## Sus scrofa CTR9 – CTR9 homolog, Paf1/RNA polymerase II complex component

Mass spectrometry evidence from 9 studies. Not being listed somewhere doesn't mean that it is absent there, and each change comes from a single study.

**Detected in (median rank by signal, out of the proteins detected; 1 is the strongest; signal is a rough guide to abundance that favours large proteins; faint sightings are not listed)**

* peripheral blood mononuclear cells	no. 560 of 2800 (1 study)
* granulosa cells	no. 1400 of 4300 (1 study)
* proximal colon	no. 1700 of 3500 (1 study)
* anterior pituitary cells	no. 2800 of 6400 (1 study)
* pancreatic ductal organoids	no. 3300 of 8300 (1 study)
* pancreas	no. 3300 of 6000 (1 study)
* left atrium	no. 3400 of 5200 (1 study)
* lung	no. 3700 of 6100 (1 study)
* right atrium	no. 3400 of 5200 (1 study)
* endometrium	no. 3500 of 5100 (1 study)